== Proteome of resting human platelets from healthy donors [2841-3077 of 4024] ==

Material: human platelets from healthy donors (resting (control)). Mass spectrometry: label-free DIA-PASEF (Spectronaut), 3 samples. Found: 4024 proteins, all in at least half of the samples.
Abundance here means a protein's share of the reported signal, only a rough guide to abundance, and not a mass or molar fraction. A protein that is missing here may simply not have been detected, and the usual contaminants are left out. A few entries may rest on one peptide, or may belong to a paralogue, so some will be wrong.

{"Rank": 2841, "Gene": "C1orf43", "Protein": "Protein C1orf43", "Share (ppm)": 17}
{"Rank": 2842, "Gene": "CASP9", "Protein": "Caspase-9", "Share (ppm)": 17}
{"Rank": 2843, "Gene": "ARIH1", "Protein": "E3 ubiquitin-protein ligase ARIH1", "Share (ppm)": 17}
{"Rank": 2844, "Gene": "TRIP13", "Protein": "Pachytene checkpoint protein 2 homolog", "Share (ppm)": 17}
{"Rank": 2845, "Gene": "GNA12", "Protein": "Guanine nucleotide-binding protein subunit alpha-12", "Share (ppm)": 17}
{"Rank": 2846, "Gene": "PPP6R2", "Protein": "Serine/threonine-protein phosphatase 6 regulatory subunit 2", "Share (ppm)": 17}
{"Rank": 2847, "Gene": "SLC39A3", "Protein": "Zinc transporter ZIP3", "Share (ppm)": 17}
{"Rank": 2848, "Gene": "TRPV2", "Protein": "Transient receptor potential cation channel subfamily V member 2", "Share (ppm)": 17}
{"Rank": 2849, "Gene": "CNIH4", "Protein": "Protein cornichon homolog 4", "Share (ppm)": 17}
{"Rank": 2850, "Gene": "EIF2B4", "Protein": "Translation initiation factor eIF2B subunit delta", "Share (ppm)": 17}
{"Rank": 2851, "Gene": "SLC35A3", "Protein": "UDP-N-acetylglucosamine transporter", "Share (ppm)": 17}
{"Rank": 2852, "Gene": "ITPR3", "Protein": "Inositol 1,4,5-trisphosphate-gated calcium channel ITPR3", "Share (ppm)": 17}
{"Rank": 2853, "Gene": "AXIN1", "Protein": "Axin-1", "Share (ppm)": 17}
{"Rank": 2854, "Gene": "NUTF2", "Protein": "Nuclear transport factor 2", "Share (ppm)": 17}
{"Rank": 2855, "Gene": "SNX1", "Protein": "Sorting nexin-1", "Share (ppm)": 17}
{"Rank": 2856, "Gene": "HEBP2", "Protein": "Heme-binding protein 2", "Share (ppm)": 17}
{"Rank": 2857, "Gene": "EMC7", "Protein": "Endoplasmic reticulum membrane protein complex subunit 7", "Share (ppm)": 17}
{"Rank": 2858, "Gene": "LSR", "Protein": "Lipolysis-stimulated lipoprotein receptor", "Share (ppm)": 17}
{"Rank": 2859, "Gene": "SUMF2", "Protein": "Inactive C-alpha-formylglycine-generating enzyme 2", "Share (ppm)": 17}
{"Rank": 2860, "Gene": "CDC23", "Protein": "Cell division cycle protein 23 homolog", "Share (ppm)": 16}
{"Rank": 2861, "Gene": "CAMK2D", "Protein": "Calcium/calmodulin-dependent protein kinase type II subunit delta", "Share (ppm)": 16}
{"Rank": 2862, "Gene": "HBS1L", "Protein": "HBS1-like protein", "Share (ppm)": 16}
{"Rank": 2863, "Gene": "IFT25", "Protein": "Intraflagellar transport protein 25 homolog", "Share (ppm)": 16}
{"Rank": 2864, "Gene": "UBE3A", "Protein": "Ubiquitin-protein ligase E3A", "Share (ppm)": 16}
{"Rank": 2865, "Gene": "GSTT2/GSTT2B", "Protein": "Glutathione S-transferase theta-2", "Share (ppm)": 16}
{"Rank": 2866, "Gene": "PPP1R18", "Protein": "Phostensin", "Share (ppm)": 16}
{"Rank": 2867, "Gene": "ATXN10", "Protein": "Ataxin-10", "Share (ppm)": 16}
{"Rank": 2868, "Gene": "ABCD3", "Protein": "ATP-binding cassette sub-family D member 3", "Share (ppm)": 16}
{"Rank": 2869, "Gene": "BMX", "Protein": "Cytoplasmic tyrosine-protein kinase BMX", "Share (ppm)": 16}
{"Rank": 2870, "Gene": "PTGES3L", "Protein": "Putative protein PTGES3L", "Share (ppm)": 16}
{"Rank": 2871, "Gene": "BCL2L13", "Protein": "Bcl-2-like protein 13", "Share (ppm)": 16}
{"Rank": 2872, "Gene": "TBCEL", "Protein": "Tubulin-specific chaperone cofactor E-like protein", "Share (ppm)": 16}
{"Rank": 2873, "Gene": "MED18", "Protein": "Mediator of RNA polymerase II transcription subunit 18", "Share (ppm)": 16}
{"Rank": 2874, "Gene": "NKIRAS2", "Protein": "NF-kappa-B inhibitor-interacting Ras-like protein 2", "Share (ppm)": 16}
{"Rank": 2875, "Gene": "HEATR5B", "Protein": "HEAT repeat-containing protein 5B", "Share (ppm)": 16}
{"Rank": 2876, "Gene": "SLC12A6", "Protein": "Solute carrier family 12 member 6", "Share (ppm)": 16}
{"Rank": 2877, "Gene": "MT-ATP8", "Protein": "ATP synthase F(0) complex subunit 8", "Share (ppm)": 16}
{"Rank": 2878, "Gene": "EDF1", "Protein": "Endothelial differentiation-related factor 1", "Share (ppm)": 16}
{"Rank": 2879, "Gene": "PFDN5", "Protein": "Prefoldin subunit 5", "Share (ppm)": 16}
{"Rank": 2880, "Gene": "SEPTIN4", "Protein": "Septin-4", "Share (ppm)": 16}
{"Rank": 2881, "Gene": "IFT27", "Protein": "Intraflagellar transport protein 27 homolog", "Share (ppm)": 16}
{"Rank": 2882, "Gene": "SLC7A5", "Protein": "Large neutral amino acids transporter small subunit 1", "Share (ppm)": 16}
{"Rank": 2883, "Gene": "SYNJ2BP", "Protein": "Synaptojanin-2-binding protein", "Share (ppm)": 16}
{"Rank": 2884, "Gene": "SF1", "Protein": "Splicing factor 1", "Share (ppm)": 16}
{"Rank": 2885, "Gene": "CD99L2", "Protein": "CD99 antigen-like protein 2", "Share (ppm)": 16}
{"Rank": 2886, "Gene": "MAP3K7", "Protein": "Mitogen-activated protein kinase kinase kinase 7", "Share (ppm)": 16}
{"Rank": 2887, "Gene": "ADK", "Protein": "Adenosine kinase", "Share (ppm)": 16}
{"Rank": 2888, "Gene": "MRPL12", "Protein": "Large ribosomal subunit protein bL12m", "Share (ppm)": 16}
{"Rank": 2889, "Gene": "CD59", "Protein": "CD59 glycoprotein", "Share (ppm)": 16}
{"Rank": 2890, "Gene": "SERPINF2", "Protein": "Alpha-2-antiplasmin", "Share (ppm)": 16}
{"Rank": 2891, "Gene": "SEL1L", "Protein": "Protein sel-1 homolog 1", "Share (ppm)": 16}
{"Rank": 2892, "Gene": "MRPL1", "Protein": "Large ribosomal subunit protein uL1m", "Share (ppm)": 16}
{"Rank": 2893, "Gene": "MIA2", "Protein": "Melanoma inhibitory activity protein 2", "Share (ppm)": 16}
{"Rank": 2894, "Gene": "NAXD", "Protein": "ATP-dependent (S)-NAD(P)H-hydrate dehydratase", "Share (ppm)": 16}
{"Rank": 2895, "Gene": "GHDC", "Protein": "GH3 domain-containing protein", "Share (ppm)": 16}
{"Rank": 2896, "Gene": "AGBL2", "Protein": "Cytosolic carboxypeptidase 2", "Share (ppm)": 16}
{"Rank": 2897, "Gene": "DYNLT3", "Protein": "Dynein light chain Tctex-type 3", "Share (ppm)": 16}
{"Rank": 2898, "Gene": "TMEM68", "Protein": "DGAT1/2-independent enzyme synthesizing storage lipids", "Share (ppm)": 16}
{"Rank": 2899, "Gene": "SLIRP", "Protein": "SRA stem-loop-interacting RNA-binding protein, mitochondrial", "Share (ppm)": 16}
{"Rank": 2900, "Gene": "CLPTM1", "Protein": "Putative lipid scramblase CLPTM1", "Share (ppm)": 16}
{"Rank": 2901, "Gene": "MRPL27", "Protein": "Large ribosomal subunit protein bL27m", "Share (ppm)": 16}
{"Rank": 2902, "Gene": "NAGLU", "Protein": "Alpha-N-acetylglucosaminidase", "Share (ppm)": 16}
{"Rank": 2903, "Gene": "SEC24B", "Protein": "Protein transport protein Sec24B", "Share (ppm)": 16}
{"Rank": 2904, "Gene": "VEGFC", "Protein": "Vascular endothelial growth factor C", "Share (ppm)": 16}
{"Rank": 2905, "Gene": "ULK3", "Protein": "Serine/threonine-protein kinase ULK3", "Share (ppm)": 16}
{"Rank": 2906, "Gene": "MLYCD", "Protein": "Malonyl-CoA decarboxylase, mitochondrial", "Share (ppm)": 16}
{"Rank": 2907, "Gene": "FAM107B", "Protein": "Protein FAM107B", "Share (ppm)": 16}
{"Rank": 2908, "Gene": "STAT2", "Protein": "Signal transducer and activator of transcription 2", "Share (ppm)": 16}
{"Rank": 2909, "Gene": "LRRC8A", "Protein": "Volume-regulated anion channel subunit LRRC8A", "Share (ppm)": 16}
{"Rank": 2910, "Gene": "SHOC2", "Protein": "Leucine-rich repeat protein SHOC-2", "Share (ppm)": 16}
{"Rank": 2911, "Gene": "TRNT1", "Protein": "CCA tRNA nucleotidyltransferase 1, mitochondrial", "Share (ppm)": 16}
{"Rank": 2912, "Gene": "YARS2", "Protein": "Tyrosine--tRNA ligase, mitochondrial", "Share (ppm)": 16}
{"Rank": 2913, "Gene": "DNAJC7", "Protein": "DnaJ homolog subfamily C member 7", "Share (ppm)": 16}
{"Rank": 2914, "Gene": "THOP1", "Protein": "Thimet oligopeptidase", "Share (ppm)": 16}
{"Rank": 2915, "Gene": "ATG4A", "Protein": "Cysteine protease ATG4A", "Share (ppm)": 16}
{"Rank": 2916, "Gene": "WDFY2", "Protein": "WD repeat and FYVE domain-containing protein 2", "Share (ppm)": 15}
{"Rank": 2917, "Gene": "C6orf47", "Protein": "Uncharacterized protein C6orf47", "Share (ppm)": 15}
{"Rank": 2918, "Gene": "GGT1", "Protein": "Glutathione hydrolase 1 proenzyme", "Share (ppm)": 15}
{"Rank": 2919, "Gene": "DYM", "Protein": "Dymeclin", "Share (ppm)": 15}
{"Rank": 2920, "Gene": "NUDT1", "Protein": "Oxidized purine nucleoside triphosphate hydrolase", "Share (ppm)": 15}
{"Rank": 2921, "Gene": "ACOT13", "Protein": "Acyl-coenzyme A thioesterase 13", "Share (ppm)": 15}
{"Rank": 2922, "Gene": "SSH1", "Protein": "Protein phosphatase Slingshot homolog 1", "Share (ppm)": 15}
{"Rank": 2923, "Gene": "RABEP2", "Protein": "Rab GTPase-binding effector protein 2", "Share (ppm)": 15}
{"Rank": 2924, "Gene": "DYNC1LI2", "Protein": "Cytoplasmic dynein 1 light intermediate chain 2", "Share (ppm)": 15}
{"Rank": 2925, "Gene": "RNF31", "Protein": "E3 ubiquitin-protein ligase RNF31", "Share (ppm)": 15}
{"Rank": 2926, "Gene": "MT-CYB", "Protein": "Cytochrome b", "Share (ppm)": 15}
{"Rank": 2927, "Gene": "YTHDF3", "Protein": "YTH domain-containing family protein 3", "Share (ppm)": 15}
{"Rank": 2928, "Gene": "TOM1", "Protein": "Target of Myb1 membrane trafficking protein", "Share (ppm)": 15}
{"Rank": 2929, "Gene": "PIK3R6", "Protein": "Phosphoinositide 3-kinase regulatory subunit 6", "Share (ppm)": 15}
{"Rank": 2930, "Gene": "PKP2", "Protein": "Plakophilin-2", "Share (ppm)": 15}
{"Rank": 2931, "Gene": "SAV1", "Protein": "Protein salvador homolog 1", "Share (ppm)": 15}
{"Rank": 2932, "Gene": "MYO6", "Protein": "Unconventional myosin-VI", "Share (ppm)": 15}
{"Rank": 2933, "Gene": "ABAT", "Protein": "4-aminobutyrate aminotransferase, mitochondrial", "Share (ppm)": 15}
{"Rank": 2934, "Gene": "SCYL1", "Protein": "N-terminal kinase-like protein", "Share (ppm)": 15}
{"Rank": 2935, "Gene": "ATP6V1F", "Protein": "V-type proton ATPase subunit F", "Share (ppm)": 15}
{"Rank": 2936, "Gene": "TMPPE", "Protein": "Transmembrane protein with metallophosphoesterase domain", "Share (ppm)": 15}
{"Rank": 2937, "Gene": "MDP1", "Protein": "Magnesium-dependent phosphatase 1", "Share (ppm)": 15}
{"Rank": 2938, "Gene": "CRACR2A", "Protein": "EF-hand calcium-binding domain-containing protein 4B", "Share (ppm)": 15}
{"Rank": 2939, "Gene": "PDE2A", "Protein": "cGMP-dependent 3',5'-cyclic phosphodiesterase", "Share (ppm)": 15}
{"Rank": 2940, "Gene": "RMDN1", "Protein": "Regulator of microtubule dynamics protein 1", "Share (ppm)": 15}
{"Rank": 2941, "Gene": "EIF4EBP1", "Protein": "Eukaryotic translation initiation factor 4E-binding protein 1", "Share (ppm)": 15}
{"Rank": 2942, "Gene": "EMC8", "Protein": "ER membrane protein complex subunit 8", "Share (ppm)": 15}
{"Rank": 2943, "Gene": "EFEMP1", "Protein": "EGF-containing fibulin-like extracellular matrix protein 1", "Share (ppm)": 15}
{"Rank": 2944, "Gene": "SPHK1", "Protein": "Sphingosine kinase 1", "Share (ppm)": 15}
{"Rank": 2945, "Gene": "RCN1", "Protein": "Reticulocalbin-1", "Share (ppm)": 15}
{"Rank": 2946, "Gene": "ME3", "Protein": "NADP-dependent malic enzyme, mitochondrial", "Share (ppm)": 15}
{"Rank": 2947, "Gene": "FAM136A", "Protein": "Protein FAM136A", "Share (ppm)": 15}
{"Rank": 2948, "Gene": "PSMD10", "Protein": "26S proteasome non-ATPase regulatory subunit 10", "Share (ppm)": 15}
{"Rank": 2949, "Gene": "P4HA1", "Protein": "Prolyl 4-hydroxylase subunit alpha-1", "Share (ppm)": 15}
{"Rank": 2950, "Gene": "ISLR", "Protein": "Immunoglobulin superfamily containing leucine-rich repeat protein", "Share (ppm)": 15}
{"Rank": 2951, "Gene": "CNOT9", "Protein": "CCR4-NOT transcription complex subunit 9", "Share (ppm)": 15}
{"Rank": 2952, "Gene": "PPFIA1", "Protein": "Liprin-alpha-1", "Share (ppm)": 15}
{"Rank": 2953, "Gene": "DIPK2A", "Protein": "Divergent protein kinase domain 2A", "Share (ppm)": 15}
{"Rank": 2954, "Gene": "KCTD9", "Protein": "BTB/POZ domain-containing protein KCTD9", "Share (ppm)": 15}
{"Rank": 2955, "Gene": "DYNLRB1", "Protein": "Dynein light chain roadblock-type 1", "Share (ppm)": 15}
{"Rank": 2956, "Gene": "EPB42", "Protein": "Protein 4.2", "Share (ppm)": 15}
{"Rank": 2957, "Gene": "SIGIRR", "Protein": "Single Ig IL-1-related receptor", "Share (ppm)": 15}
{"Rank": 2958, "Gene": "OGT", "Protein": "UDP-N-acetylglucosamine--peptide N-acetylglucosaminyltransferase 110 kDa subunit", "Share (ppm)": 15}
{"Rank": 2959, "Gene": "LIN7C", "Protein": "Protein lin-7 homolog C", "Share (ppm)": 15}
{"Rank": 2960, "Gene": "STBD1", "Protein": "Starch-binding domain-containing protein 1", "Share (ppm)": 15}
{"Rank": 2961, "Gene": "CXorf38", "Protein": "Uncharacterized protein CXorf38", "Share (ppm)": 15}
{"Rank": 2962, "Gene": "ZSWIM8", "Protein": "Zinc finger SWIM domain-containing protein 8", "Share (ppm)": 15}
{"Rank": 2963, "Gene": "ATG4B", "Protein": "Cysteine protease ATG4B", "Share (ppm)": 15}
{"Rank": 2964, "Gene": "MGAT1", "Protein": "Alpha-1,3-mannosyl-glycoprotein 2-beta-N-acetylglucosaminyltransferase", "Share (ppm)": 15}
{"Rank": 2965, "Gene": "OLFML2A", "Protein": "Olfactomedin-like protein 2A", "Share (ppm)": 15}
{"Rank": 2966, "Gene": "VKORC1L1", "Protein": "Vitamin K epoxide reductase complex subunit 1-like protein 1", "Share (ppm)": 15}
{"Rank": 2967, "Gene": "CLPB", "Protein": "Mitochondrial disaggregase", "Share (ppm)": 15}
{"Rank": 2968, "Gene": "BTN3A1", "Protein": "Butyrophilin subfamily 3 member A1", "Share (ppm)": 15}
{"Rank": 2969, "Gene": "CRTAP", "Protein": "Cartilage-associated protein", "Share (ppm)": 15}
{"Rank": 2970, "Gene": "LY75", "Protein": "Lymphocyte antigen 75", "Share (ppm)": 15}
{"Rank": 2971, "Gene": "DAP3", "Protein": "Small ribosomal subunit protein mS29", "Share (ppm)": 15}
{"Rank": 2972, "Gene": "SETD3", "Protein": "Actin-histidine N-methyltransferase", "Share (ppm)": 15}
{"Rank": 2973, "Gene": "LIPT2", "Protein": "Octanoyl-[acyl-carrier-protein]:protein N-octanoyltransferase LIPT2, mitochondrial", "Share (ppm)": 15}
{"Rank": 2974, "Gene": "AKR1B10", "Protein": "Aldo-keto reductase family 1 member B10", "Share (ppm)": 15}
{"Rank": 2975, "Gene": "SUCLG2", "Protein": "Succinate--CoA ligase [GDP-forming] subunit beta, mitochondrial", "Share (ppm)": 15}
{"Rank": 2976, "Gene": "STX17", "Protein": "Syntaxin-17", "Share (ppm)": 15}
{"Rank": 2977, "Gene": "STING1", "Protein": "Stimulator of interferon genes protein", "Share (ppm)": 15}
{"Rank": 2978, "Gene": "RAB20", "Protein": "Ras-related protein Rab-20", "Share (ppm)": 15}
{"Rank": 2979, "Gene": "FTL", "Protein": "Ferritin light chain", "Share (ppm)": 15}
{"Rank": 2980, "Gene": "IL21R", "Protein": "Interleukin-21 receptor", "Share (ppm)": 15}
{"Rank": 2981, "Gene": "CFHR1", "Protein": "Complement factor H-related protein 1", "Share (ppm)": 15}
{"Rank": 2982, "Gene": "GALE", "Protein": "UDP-glucose 4-epimerase", "Share (ppm)": 15}
{"Rank": 2983, "Gene": "LBP", "Protein": "Lipopolysaccharide-binding protein", "Share (ppm)": 15}
{"Rank": 2984, "Gene": "B3GNT2", "Protein": "N-acetyllactosaminide beta-1,3-N-acetylglucosaminyltransferase 2", "Share (ppm)": 14}
{"Rank": 2985, "Gene": "OGA", "Protein": "Protein O-GlcNAcase", "Share (ppm)": 14}
{"Rank": 2986, "Gene": "GID8", "Protein": "Glucose-induced degradation protein 8 homolog", "Share (ppm)": 14}
{"Rank": 2987, "Gene": "DNAH3", "Protein": "Dynein axonemal heavy chain 3", "Share (ppm)": 14}
{"Rank": 2988, "Gene": "SIGMAR1", "Protein": "Sigma non-opioid intracellular receptor 1", "Share (ppm)": 14}
{"Rank": 2989, "Gene": "FLAD1", "Protein": "FAD synthase", "Share (ppm)": 14}
{"Rank": 2990, "Gene": "WASF1", "Protein": "Actin-binding protein WASF1", "Share (ppm)": 14}
{"Rank": 2991, "Gene": "ACY1", "Protein": "Aminoacylase-1", "Share (ppm)": 14}
{"Rank": 2992, "Gene": "CLEC16A", "Protein": "Protein CLEC16A", "Share (ppm)": 14}
{"Rank": 2993, "Gene": "CMBL", "Protein": "Carboxymethylenebutenolidase homolog", "Share (ppm)": 14}
{"Rank": 2994, "Gene": "GRTP1", "Protein": "Growth hormone-regulated TBC protein 1", "Share (ppm)": 14}
{"Rank": 2995, "Gene": "TUT7", "Protein": "Terminal uridylyltransferase 7", "Share (ppm)": 14}
{"Rank": 2996, "Gene": "SPAST", "Protein": "Spastin", "Share (ppm)": 14}
{"Rank": 2997, "Gene": "EPDR1", "Protein": "Mammalian ependymin-related protein 1", "Share (ppm)": 14}
{"Rank": 2998, "Gene": "TUBGCP2", "Protein": "Gamma-tubulin complex component 2", "Share (ppm)": 14}
{"Rank": 2999, "Gene": "UGDH", "Protein": "UDP-glucose 6-dehydrogenase", "Share (ppm)": 14}
{"Rank": 3000, "Gene": "PAOX", "Protein": "Peroxisomal N(1)-acetyl-spermine/spermidine oxidase", "Share (ppm)": 14}
{"Rank": 3001, "Gene": "SCPEP1", "Protein": "Retinoid-inducible serine carboxypeptidase", "Share (ppm)": 14}
{"Rank": 3002, "Gene": "FAM3C", "Protein": "Protein FAM3C", "Share (ppm)": 14}
{"Rank": 3003, "Gene": "RBCK1", "Protein": "RanBP-type and C3HC4-type zinc finger-containing protein 1", "Share (ppm)": 14}
{"Rank": 3004, "Gene": "C9", "Protein": "Complement component C9", "Share (ppm)": 14}
{"Rank": 3005, "Gene": "MRPL46", "Protein": "Large ribosomal subunit protein mL46", "Share (ppm)": 14}
{"Rank": 3006, "Gene": "GNPDA2", "Protein": "Glucosamine-6-phosphate deaminase 2", "Share (ppm)": 14}
{"Rank": 3007, "Gene": "PDHX", "Protein": "Pyruvate dehydrogenase protein X component, mitochondrial", "Share (ppm)": 14}
{"Rank": 3008, "Gene": "RGL2", "Protein": "Ral guanine nucleotide dissociation stimulator-like 2", "Share (ppm)": 14}
{"Rank": 3009, "Gene": "ARMC1", "Protein": "Armadillo repeat-containing protein 1", "Share (ppm)": 14}
{"Rank": 3010, "Gene": "KIF15", "Protein": "Kinesin-like protein KIF15", "Share (ppm)": 14}
{"Rank": 3011, "Gene": "AKAP10", "Protein": "A-kinase anchor protein 10, mitochondrial", "Share (ppm)": 14}
{"Rank": 3012, "Gene": "TRIM56", "Protein": "E3 ubiquitin-protein ligase TRIM56", "Share (ppm)": 14}
{"Rank": 3013, "Gene": "CD274", "Protein": "Programmed cell death 1 ligand 1", "Share (ppm)": 14}
{"Rank": 3014, "Gene": "PPP2R5C", "Protein": "Serine/threonine-protein phosphatase 2A 56 kDa regulatory subunit gamma isoform", "Share (ppm)": 14}
{"Rank": 3015, "Gene": "ACAP1", "Protein": "Arf-GAP with coiled-coil, ANK repeat and PH domain-containing protein 1", "Share (ppm)": 14}
{"Rank": 3016, "Gene": "TNFAIP2", "Protein": "Tumor necrosis factor alpha-induced protein 2", "Share (ppm)": 14}
{"Rank": 3017, "Gene": "IL17RA", "Protein": "Interleukin-17 receptor A", "Share (ppm)": 14}
{"Rank": 3018, "Gene": "AUP1", "Protein": "Lipid droplet-regulating VLDL assembly factor AUP1", "Share (ppm)": 14}
{"Rank": 3019, "Gene": "RIMOC1", "Protein": "RAB7A-interacting MON1-CCZ1 complex subunit 1", "Share (ppm)": 14}
{"Rank": 3020, "Gene": "TRAPPC2/TRAPPC2B", "Protein": "Trafficking protein particle complex subunit 2", "Share (ppm)": 14}
{"Rank": 3021, "Gene": "WDR81", "Protein": "WD repeat-containing protein 81", "Share (ppm)": 14}
{"Rank": 3022, "Gene": "MRPL11", "Protein": "Large ribosomal subunit protein uL11m", "Share (ppm)": 14}
{"Rank": 3023, "Gene": "TMEM65", "Protein": "Transmembrane protein 65", "Share (ppm)": 14}
{"Rank": 3024, "Gene": "HSPA13", "Protein": "Heat shock 70 kDa protein 13", "Share (ppm)": 14}
{"Rank": 3025, "Gene": "TBL1XR1", "Protein": "F-box-like/WD repeat-containing protein TBL1XR1", "Share (ppm)": 14}
{"Rank": 3026, "Gene": "MINDY2", "Protein": "Ubiquitin carboxyl-terminal hydrolase MINDY-2", "Share (ppm)": 14}
{"Rank": 3027, "Gene": "SESTD1", "Protein": "SEC14 domain and spectrin repeat-containing protein 1", "Share (ppm)": 14}
{"Rank": 3028, "Gene": "BORCS6", "Protein": "BLOC-1-related complex subunit 6", "Share (ppm)": 14}
{"Rank": 3029, "Gene": "B3GAT3", "Protein": "Galactosylgalactosylxylosylprotein 3-beta-glucuronosyltransferase 3", "Share (ppm)": 14}
{"Rank": 3030, "Gene": "GEMIN5", "Protein": "Gem-associated protein 5", "Share (ppm)": 14}
{"Rank": 3031, "Gene": "NUBP2", "Protein": "Cytosolic Fe-S cluster assembly factor NUBP2", "Share (ppm)": 14}
{"Rank": 3032, "Gene": "AGFG2", "Protein": "Arf-GAP domain and FG repeat-containing protein 2", "Share (ppm)": 14}
{"Rank": 3033, "Gene": "AGO1", "Protein": "Protein argonaute-1", "Share (ppm)": 14}
{"Rank": 3034, "Gene": "DNAJC10", "Protein": "DnaJ homolog subfamily C member 10", "Share (ppm)": 14}
{"Rank": 3035, "Gene": "HMOX2", "Protein": "Heme oxygenase 2", "Share (ppm)": 14}
{"Rank": 3036, "Gene": "PPP3CC", "Protein": "Serine/threonine-protein phosphatase 2B catalytic subunit gamma isoform", "Share (ppm)": 13}
{"Rank": 3037, "Gene": "PPP1R14B", "Protein": "Protein phosphatase 1 regulatory subunit 14B", "Share (ppm)": 13}
{"Rank": 3038, "Gene": "KCTD10", "Protein": "BTB/POZ domain-containing adapter for CUL3-mediated RhoA degradation protein 3", "Share (ppm)": 13}
{"Rank": 3039, "Gene": "PPIL3", "Protein": "Peptidyl-prolyl cis-trans isomerase-like 3", "Share (ppm)": 13}
{"Rank": 3040, "Gene": "MRPL20", "Protein": "Large ribosomal subunit protein bL20m", "Share (ppm)": 13}
{"Rank": 3041, "Gene": "STK25", "Protein": "Serine/threonine-protein kinase 25", "Share (ppm)": 13}
{"Rank": 3042, "Gene": "RCN2", "Protein": "Reticulocalbin-2", "Share (ppm)": 13}
{"Rank": 3043, "Gene": "TRPM4", "Protein": "Transient receptor potential cation channel subfamily M member 4", "Share (ppm)": 13}
{"Rank": 3044, "Gene": "MGMT", "Protein": "Methylated-DNA--protein-cysteine methyltransferase", "Share (ppm)": 13}
{"Rank": 3045, "Gene": "ATG16L1", "Protein": "Autophagy-related protein 16-1", "Share (ppm)": 13}
{"Rank": 3046, "Gene": "PDCL3", "Protein": "Phosducin-like protein 3", "Share (ppm)": 13}
{"Rank": 3047, "Gene": "GAN", "Protein": "Gigaxonin", "Share (ppm)": 13}
{"Rank": 3048, "Gene": "TP53RK", "Protein": "EKC/KEOPS complex subunit TP53RK", "Share (ppm)": 13}
{"Rank": 3049, "Gene": "FAU", "Protein": "Ubiquitin-like FUBI-ribosomal protein eS30 fusion protein", "Share (ppm)": 13}
{"Rank": 3050, "Gene": "CCDC88A", "Protein": "Girdin", "Share (ppm)": 13}
{"Rank": 3051, "Gene": "SYNJ1", "Protein": "Synaptojanin-1", "Share (ppm)": 13}
{"Rank": 3052, "Gene": "TSPAN32", "Protein": "Tetraspanin-32", "Share (ppm)": 13}
{"Rank": 3053, "Gene": "DOCK2", "Protein": "Dedicator of cytokinesis protein 2", "Share (ppm)": 13}
{"Rank": 3054, "Gene": "PCYOX1", "Protein": "Prenylcysteine oxidase 1", "Share (ppm)": 13}
{"Rank": 3055, "Gene": "UNK", "Protein": "RING finger protein unkempt homolog", "Share (ppm)": 13}
{"Rank": 3056, "Gene": "ABCF3", "Protein": "ATP-binding cassette sub-family F member 3", "Share (ppm)": 13}
{"Rank": 3057, "Gene": "WDR91", "Protein": "WD repeat-containing protein 91", "Share (ppm)": 13}
{"Rank": 3058, "Gene": "SLC12A5", "Protein": "Solute carrier family 12 member 5", "Share (ppm)": 13}
{"Rank": 3059, "Gene": "MTHFD1L", "Protein": "Monofunctional C1-tetrahydrofolate synthase, mitochondrial", "Share (ppm)": 13}
{"Rank": 3060, "Gene": "TBC1D22A", "Protein": "TBC1 domain family member 22A", "Share (ppm)": 13}
{"Rank": 3061, "Gene": "HINT3", "Protein": "Adenosine 5'-monophosphoramidase HINT3", "Share (ppm)": 13}
{"Rank": 3062, "Gene": "AGO2", "Protein": "Protein argonaute-2", "Share (ppm)": 13}
{"Rank": 3063, "Gene": "CRBN", "Protein": "Protein cereblon", "Share (ppm)": 13}
{"Rank": 3064, "Gene": "BST1", "Protein": "ADP-ribosyl cyclase/cyclic ADP-ribose hydrolase 2", "Share (ppm)": 13}
{"Rank": 3065, "Gene": "RABGEF1", "Protein": "Rab5 GDP/GTP exchange factor", "Share (ppm)": 13}
{"Rank": 3066, "Gene": "PTGES2", "Protein": "Prostaglandin E synthase 2", "Share (ppm)": 13}
{"Rank": 3067, "Gene": "EXOC6", "Protein": "Exocyst complex component 6", "Share (ppm)": 13}
{"Rank": 3068, "Gene": "MLST8", "Protein": "Target of rapamycin complex subunit LST8", "Share (ppm)": 13}
{"Rank": 3069, "Gene": "IGFALS", "Protein": "Insulin-like growth factor-binding protein complex acid labile subunit", "Share (ppm)": 13}
{"Rank": 3070, "Gene": "QPCTL", "Protein": "Glutaminyl-peptide cyclotransferase-like protein", "Share (ppm)": 13}
{"Rank": 3071, "Gene": "DHX9", "Protein": "ATP-dependent RNA helicase A", "Share (ppm)": 13}
{"Rank": 3072, "Gene": "AGPAT2", "Protein": "1-acyl-sn-glycerol-3-phosphate acyltransferase beta", "Share (ppm)": 13}
{"Rank": 3073, "Gene": "TWSG1", "Protein": "Twisted gastrulation protein homolog 1", "Share (ppm)": 13}
{"Rank": 3074, "Gene": "PTPRG", "Protein": "Receptor-type tyrosine-protein phosphatase gamma", "Share (ppm)": 13}
{"Rank": 3075, "Gene": "BLTP1", "Protein": "Bridge-like lipid transfer protein family member 1", "Share (ppm)": 13}
{"Rank": 3076, "Gene": "DECR2", "Protein": "Peroxisomal 2,4-dienoyl-CoA reductase [(3E)-enoyl-CoA-producing]", "Share (ppm)": 13}
{"Rank": 3077, "Gene": "SYNRG", "Protein": "Synergin gamma", "Share (ppm)": 13}